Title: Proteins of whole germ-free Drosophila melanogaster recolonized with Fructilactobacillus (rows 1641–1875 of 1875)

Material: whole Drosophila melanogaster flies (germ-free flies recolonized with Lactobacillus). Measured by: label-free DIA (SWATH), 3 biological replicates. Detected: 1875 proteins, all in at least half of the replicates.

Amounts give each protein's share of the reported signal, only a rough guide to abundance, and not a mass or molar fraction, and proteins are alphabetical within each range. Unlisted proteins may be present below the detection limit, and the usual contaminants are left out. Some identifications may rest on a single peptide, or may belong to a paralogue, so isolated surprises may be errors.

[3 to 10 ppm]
gene	description
Acn	Acinus, isoform A
Acp53C14c	ACP53C14C
Adgf-D	Adenosine deaminase
AGO2	Protein argonaute-2
AIF	Putative apoptosis-inducing factor 1, mitochondrial
alien	COP9 signalosome complex subunit 2
Alp2	Alkaline phosphatase
anon-WO0140519.68	GH26094p
anon-WO03002137.1	MFS domain-containing protein
Arl6IP1	ADP-ribosylation factor-like protein 6-interacting protein 1
Ass	Argininosuccinate synthase
BcDNA:RH70154	FI09204p
bol	Protein boule
BomT3	Bomanin tailed 3, isoform A
boss	Protein bride of sevenless
Cap-D2	Condensin complex subunit 1
Ccdc58	Coiled-coil domain-containing protein 58
CG10020	Uncharacterized protein, isoform E
CG10417	Probable protein phosphatase CG10417
CG10616	Protein odr-4 homolog
cg12493	DRBM domain-containing protein
CG15084	Coiled-coil domain-containing protein 130 homolog
CG32516	Lipid droplet defective, isoform E
CG32950	Uncharacterized protein, isoform A
CG6183	GH09427p
CG9112	Reticulocalbin-3
CG9132	NECAP-like protein CG9132
chic	Profilin
CHKov2	CHK domain-containing protein
Ciao1	Probable cytosolic iron-sulfur protein assembly protein Ciao1
Coq9	Ubiquinone biosynthesis protein COQ9, mitochondrial
Cpr49Ah	Cuticular protein 49Ah
Cpr78Cc	Cuticular protein 78Cc
Cpr97Eb	Cuticular protein 97Eb
Cpsf5	Cleavage and polyadenylation specificity factor subunit 5
Crag	DENN domain-containing protein Crag
CT10168	MFS domain-containing protein
Cyp12e1	Probable cytochrome P450 12e1, mitochondrial
Cyp6d4	Probable cytochrome P450 6d4
DCTN2-p50	Dynactin subunit 2
Diedel3	Diedel 3, isoform A
Dlc90F	Dynein light chain Tctex-type
Dmel\CG10877	LP04613p
Dmel\CG11060	GH04548p
Dmel\CG11550	CRAL-TRIO domain-containing protein
Dmel\CG11655	RH04535p
Dmel\CG13840	Uncharacterized protein
Dmel\CG15394	Uncharacterized protein, isoform C
Dmel\CG1750	Methionyl-tRNA formyltransferase, mitochondrial
Dmel\CG17544	Acyl-coenzyme A oxidase
Dmel\CG18003	FMN hydroxy acid dehydrogenase domain-containing protein
Dmel\CG31205	Peptidase S1 domain-containing protein
Dmel\CG3663	Isochorismatase domain-containing protein
Dmel\CG42376	GH09380p1
Dmel\CG4829	Uncharacterized protein, isoform B
Dmel\CG5126	CHK domain-containing protein
Dmel\CG5510	L-type lectin-like domain-containing protein
Dmel\CG5597	Ig-like domain-containing protein
Dmel\CG6299	GLTP domain-containing protein
Dmel\CG6330	PNP_UDP_1 domain-containing protein
Dmel\CG6707	Phosphatidylinositol-4,5-bisphosphate 4-phosphatase
Dmel\CG6888	Thioredoxin domain-containing protein
Dmel\CG7997	Alpha-galactosidase
Dmel\CG8043	GCV_T domain-containing protein
Dmel\CG8066	Cystatin domain-containing protein
Dmel\CG8665	10-formyltetrahydrofolate dehydrogenase
Dmel\CG9641	DUF4780 domain-containing protein
Dmel\CG9813	Uncharacterized protein, isoform G
eff	Ubiquitin-conjugating enzyme E2-17 kDa
eIF2A	Eukaryotic translation initiation factor 2A
Elo68alpha	Elongation of very long chain fatty acids protein
emp	Epithelial membrane protein, isoform B
EndoB	Endophilin-A
EndoGI	Ku_PK_bind domain-containing protein
ens	Ensconsin, isoform F
epsilonCOP	Coatomer subunit epsilon
Fitm2	Acyl-coenzyme A diphosphatase FITM2
Fkbp39	39 kDa FK506-binding nuclear protein
Fmo-2	Flavin-containing monooxygenase
Hex-t2	Hexokinase type 2
HisRS	Histidine--tRNA ligase
HmgZ	High mobility group protein Z
Hrb27C	Heterogeneous nuclear ribonucleoprotein 27C
Hrb98DE	Heterogeneous nuclear ribonucleoprotein A1
Idgf3	Chitinase-like protein Idgf3
iPLA2-VIA	Calcium-independent phospholipase A2 VIA, isoform B
Ipo9	Importin-9
Jon99Fi	Peptidase S1 domain-containing protein
Lpin	Phosphatidate phosphatase
LysRS	Lysine--tRNA ligase
mbf1	HTH cro/C1-type domain-containing protein
mRpL32	Large ribosomal subunit protein bL32m
mRpL38	Mitochondrial ribosomal protein L38
mRpL44	RNase III domain-containing protein
mt:ND5	NADH-ubiquinone oxidoreductase chain 5
mub	Mushroom-body expressed, isoform K
Naxe	NAD(P)H-hydrate epimerase
NimB2	HL01444p
Nubp1	Cytosolic Fe-S cluster assembly factor Nubp1 homolog
Obp83a	General odorant-binding protein 83a
Obp83b	Pheromone-binding protein-related protein 6
Octbeta3R	Octopamine receptor beta-3R
Osi8	Osiris 8
Pde8	High affinity cAMP-specific and IBMX-insensitive 3',5'-cyclic phosphodiesterase 8
Pepck2	Phosphoenolpyruvate carboxykinase (GTP)
Pgam5-2	Phosphoglycerate mutase 5-2
PI31	Proteasome inhibitor PI31 subunit
pip	Uronyl 2-sulfotransferase homolog pip
Pripl4	Uncharacterized protein, isoform C
Prx6005	Thioredoxin domain-containing protein
Rab10	LD39986p
Rbcn-3B	Rabconnectin-3B, isoform A
RNaseX25	Ribonuclease X25
robl	Dynein light chain roadblock
rogdi	Protein rogdi
RpL22-like	Large ribosomal subunit protein eL22
RpL37-1	Large ribosomal subunit protein eL37A
RpS24	40S ribosomal protein S24
RpS30	40S ribosomal protein S30
RpS5b	Small ribosomal subunit protein uS7B
SA	SCD domain-containing protein
Septin2	Septin-2
Sgs8	Salivary glue protein Sgs-8
Sirt4	NAD-dependent protein deacylase Sirt4
sl	1-phosphatidylinositol 4,5-bisphosphate phosphodiesterase gamma
SNF4Agamma	LD22662p
sni	LD36273p
Sod3	Extracellular superoxide dismutase [Cu-Zn]
Spn88Ea	Serine protease inhibitor 88Ea
Srp72	Signal recognition particle subunit SRP72
stck	LIM domain-containing protein
ste24a	CAAX prenyl protease
sturkopf	Lipid droplet-associated hydrolase
Su(P)	Microsomal prostaglandin E synthase 2
Swip-1	EF-hand domain-containing protein D2 homolog
Tango5	FI17817p1
tau	Microtubule-associated protein
Tim17b	Translocase of the inner mitochondrial membrane 17b, isoform A
Tom20	LD34461p
Tom5	RH17559p
tplus3a	Plus3 domain-containing protein
tral	Trailer hitch, isoform H
Tsp42Ef	Tetraspanin
UbcE2M	Nedd8-conjugating enzyme UbcE2M
Uch-L5	Ubiquitin carboxyl-terminal hydrolase
udt	LD32918p
Ufsp2	Probable Ufm1-specific protease 2
Uggt	UDP-glucose:glycoprotein glucosyltransferase
Ugt37D1	FI03416p
Unc-115a	Uncoordinated 115a, isoform B
unc-45	TPR_REGION domain-containing protein
Uro	Uricase
Use1	Vesicle transport protein USE1
veil	5'-nucleotidase
veli	Protein lin-7 homolog
Vps29	Vacuolar protein sorting-associated protein 29
wat	Fatty acyl-CoA reductase wat
Wdr33	WD_REPEATS_REGION domain-containing protein
Yif1	Yip1d-interacting factor 1, isoform C
Zmynd10	Zinc finger MYND domain-containing protein 10 homolog

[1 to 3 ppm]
gene	description
Acbp3	ACB domain-containing protein
anon-WO0140519.87	GEO10302p1
aqrs	Peptidase S1 domain-containing protein
Arp10	Actin-related protein 10, isoform A
Arpc3A	Actin-related protein 2/3 complex subunit 3
Baldspot	Very long chain fatty acid elongase 6
BcDNA:AT19802	Uncharacterized protein
CAH2	Alpha-carbonic anhydrase domain-containing protein
CG10167	Macro domain-containing protein
CG11670	Peptidase S1 domain-containing protein
CG14762-RA	MIP14966p
cg17026	Inositol-1-monophosphatase
CG7694	E3 ubiquitin-protein ligase RNF181 homolog
Cpr100A	Cuticular protein 100A
CstF64	RRM domain-containing protein
Der-2	Derlin
Dmel\CG11961	Peptidase_M28 domain-containing protein
Dmel\CG12746	acidPPc domain-containing protein
Dmel\CG12814	ZP domain-containing protein
Dmel\CG1983	Pyridoxal phosphate homeostasis protein
Dmel\CG32069	Immediate early response 3-interacting protein 1
Dmel\CG4415	NAC-A/B domain-containing protein
Dmel\CG5554	Thioredoxin domain-containing protein
Dmel\CG6567	Abhydrolase_2 domain-containing protein
Dmel\CG7382	TIM21-like protein, mitochondrial
Dmel\CG8613	Thioredox_DsbH domain-containing protein
Dmel\CG8774	Aminopeptidase
Dmel\CG8927	Uncharacterized protein, isoform C
Dmel\CG8963	MIF4G domain-containing protein
Eip63F-1	Calcium-binding protein E63-1
Eps-15	Epidermal growth factor receptor pathway substrate clone 15, isoform A
galla-1	MIP18 family protein galla-1
Galphas	G protein alpha s subunit
Gbp2	GH14572p
gh18008	GH06388p
gw	Protein Gawky
Hrs	Hepatocyte growth factor-regulated tyrosine kinase substrate
hzg	Phosphatase Herzog
jp	GH28348p
lig	Protein lingerer
mRpL41	Large ribosomal subunit protein mL41
mRpS34	Mitochondrial ribosomal protein S34
NitFhit	Nitrilase and fragile histidine triad fusion protein NitFhit
Phm	Peptidylglycine alpha-hydroxylating monooxygenase
Pmm2	Phosphomannomutase
pn	DHHA2 domain-containing protein
Ptcd3	Small ribosomal subunit protein mS39
ref(2)P	Protein ref(2)P
RhoL	Ras-like GTP-binding protein RhoL
Rim2	Mitochondrial carrier protein Rim2
Rnp4F	RNA-binding protein 4F
ry	Xanthine dehydrogenase
SP18	CLIP domain-containing serine protease
SrpRbeta	Signal recognition particle receptor subunit beta
T3dh	Probable hydroxyacid-oxoacid transhydrogenase, mitochondrial
Traf-like	MATH domain-containing protein
trp	Transient receptor potential protein
Ugt302C1	GM04645p
Usp5	Ubiquitin carboxyl-terminal hydrolase
wrd	Well-rounded, isoform B

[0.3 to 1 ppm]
gene	protein
CG15569	FI22218p1
CG3792	Mannose-P-dolichol utilization defect 1 protein homolog
Ciz1	Ciz1 zinc finger protein, isoform A
Cyp4d20	Probable cytochrome P450 4d20
DENR	Density-regulated protein homolog
Dmel\CG10749	Malate dehydrogenase
Dmel\CG31676	Protein quiver
Dmel\CG4239	GH25683p
Dmel\CG6465	N-acyl-L-amino-acid amidohydrolase
DS00941.11	CG33306 protein
GNBP-like	CBM39 domain-containing protein
Naprt	Nicotinate phosphoribosyltransferase
Sfp38D	Seminal fluid protein 38D
twf	Twinfilin
UQCR-Q	Complex III subunit 8